SAOUHSC_00422 – Trans-sulfuration enzyme family protein, putative in Staphylococcus aureus

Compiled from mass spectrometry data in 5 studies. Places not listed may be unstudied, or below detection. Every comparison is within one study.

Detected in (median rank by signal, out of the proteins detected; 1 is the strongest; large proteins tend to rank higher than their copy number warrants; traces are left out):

cultured cells: no. 880 of 1600 (4 studies, 190 to 1100)

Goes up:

ciprofloxacin-resistant vs ciprofloxacin-sensitive strain, both in TSB medium [ciprofloxacin-resistant Staphylococcus aureus (strain NCTC 8325 background) vs ciprofloxacin-sensitive Staphylococcus aureus (strain NCTC 8325 background)]: 3.9-fold (n=3)
monensin-resistant mutant 1 vs susceptible parent strain [Staphylococcus aureus USA300 JE2 strains grown in Mueller-Hinton broth]: 1.4-fold (n=2)

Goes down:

A549 cell infection environment vs TSB medium [ciprofloxacin-resistant Staphylococcus aureus (strain NCTC 8325 background)]: 2.7-fold (n=3)
monensin-resistant mutant 2 vs susceptible parent strain [Staphylococcus aureus USA300 JE2 strains grown in Mueller-Hinton broth]: 1.4-fold (n=2)
monensin-resistant mutant 3 vs susceptible parent strain [Staphylococcus aureus USA300 JE2 strains grown in Mueller-Hinton broth]: 1.4-fold (n=2)
monensin-resistant mutant 4 vs susceptible parent strain [Staphylococcus aureus USA300 JE2 strains grown in Mueller-Hinton broth]: 1.5-fold (n=2)